## SLC30A1 Solute carrier family 30 member 1, Chlorocebus sabaeus [A0A0D9RS64]

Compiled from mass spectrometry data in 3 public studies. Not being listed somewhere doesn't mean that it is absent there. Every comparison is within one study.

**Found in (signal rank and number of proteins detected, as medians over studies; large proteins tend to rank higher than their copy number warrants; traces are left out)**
Vero E6 cells (Chlorocebus sabaeus with Severe acute respiratory syndrome coronavirus 2) | no. 1900 of 5200 (2 studies, 1800 to 1900)
Vero E6 cells | no. 2200 of 5100 (2 studies, 2000 to 2500)
COS-7 cells | no. 3200 of 7900 (1 study)